## Transcription factor Pur-alpha 1 (LOC100782805) in Glycine max

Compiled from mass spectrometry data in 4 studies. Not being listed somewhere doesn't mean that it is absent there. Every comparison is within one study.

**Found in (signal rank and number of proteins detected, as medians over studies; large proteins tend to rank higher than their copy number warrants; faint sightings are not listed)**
* leaf	no. 1500 of 4500 (2 studies, 630 to 2500)
* root	no. 2000 of 5500 (1 study)
* seed	no. 2200 of 3500 (1 study)